## Affected versus non-affected ascending colon in pediatric ulcerative colitis

In children with ulcerative colitis, ascending colon biopsies were taken from macroscopically inflamed areas and from normal-looking areas. Proteins were measured by super-SILAC mass spectrometry, using the tissue-derived light signal against a heavy-labelled cell-line reference.

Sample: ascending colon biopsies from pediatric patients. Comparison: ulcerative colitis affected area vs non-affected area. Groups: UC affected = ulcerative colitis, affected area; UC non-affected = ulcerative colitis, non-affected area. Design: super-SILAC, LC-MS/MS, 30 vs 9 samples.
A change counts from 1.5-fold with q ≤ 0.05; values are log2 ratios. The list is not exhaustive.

Of 2373 proteins compared, 24 were higher and 18 lower in “UC affected” than in “UC non-affected”.

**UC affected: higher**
Symbol,Protein name,Log2 fold change,Same direction in
MPO,Myeloperoxidase,+5.8,29/29
LTF,Lactotransferrin,+5.5,29/30
LCN2,Neutrophil gelatinase-associated lipocalin,+4.3,26/27
S100A8,Protein S100-A8,+3.8,30/30
S100A9,Protein S100-A9,+3.4,29/30
DEFA3,Neutrophil defensin 3,+3.1,30/30
LYZ,Lysozyme C,+2.9,30/30
ISY1,Pre-mRNA-splicing factor ISY1 homolog,+2.4,21/21
S100P,Protein S100-P,+2.3,28/30
ASS1,Argininosuccinate synthase,+2.2,27/28
SCFD1,Sec1 family domain-containing protein 1,+2.0,25/25
PTPN1,Tyrosine-protein phosphatase non-receptor type 1,+1.8,24/26
FN1,Fibronectin,+1.7,28/30
MANF,Mesencephalic astrocyte-derived neurotrophic factor,+1.5,28/30
LMAN1,Protein ERGIC-53,+1.3,26/29
NAMPT,Nicotinamide phosphoribosyltransferase,+1.3,27/30
MYDGF,Myeloid-derived growth factor,+1.3,26/29
FGB,Fibrinogen beta chain,+1.3,27/30
CALU,Calumenin,+1.0,28/29
WARS1,"Tryptophan--tRNA ligase, cytoplasmic",+0.9,29/30
CORO1A,Coronin-1A,+0.9,29/30
HSPA5,Endoplasmic reticulum chaperone BiP,+0.8,28/30
ACTN1,Alpha-actinin-1,+0.7,28/30

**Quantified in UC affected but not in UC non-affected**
Gene,Protein name,Replicates detected
DUOX2,Dual oxidase 2,24/30

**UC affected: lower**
Gene name,Description,Log2 fold change,Same direction in
HMGCS2,"Hydroxymethylglutaryl-CoA synthase, mitochondrial",-3.4,10/11
SELENBP1,Methanethiol oxidase,-2.8,29/30
CHGA,Chromogranin-A,-2.6,12/12
DDX18,ATP-dependent RNA helicase DDX18,-2.2,21/23
CES2,Cocaine esterase,-2.2,19/22
ADH1C,Alcohol dehydrogenase 1C,-2.2,29/30
AK3,"GTP:AMP phosphotransferase AK3, mitochondrial",-2.0,23/23
ACSS2,"Acetyl-coenzyme A synthetase, cytoplasmic",-2.0,20/21
IQGAP2,Ras GTPase-activating-like protein IQGAP2,-1.9,22/22
MAOA,Amine oxidase [flavin-containing] A,-1.8,25/26
UGDH,UDP-glucose 6-dehydrogenase,-1.7,29/30
ACADS,"Short-chain specific acyl-CoA dehydrogenase, mitochondrial",-1.6,25/25
LGALS4,Galectin-4,-1.4,27/30
MYO1D,Unconventional myosin-Id,-1.4,27/28
CD9,CD9 antigen,-1.4,28/29
SUCLG2,"Succinate--CoA ligase [GDP-forming] subunit beta, mitochondrial",-1.2,28/30
HADH,"Hydroxyacyl-coenzyme A dehydrogenase, mitochondrial",-1.1,28/29
HADHA,"Trifunctional enzyme subunit alpha, mitochondrial",-0.7,29/30

Neutrophil granule proteins (MPO, LTF, LCN2, DEFA3) and S100A8/S100A9 are strongly higher at inflamed sites. The epithelial NADPH oxidase DUOX2, an inflammation-induced gene, was detected only in affected tissue. HMGCS2, SELENBP1 and chromogranin-A are lower, suggesting reduced epithelial ketogenesis and fewer enteroendocrine cells.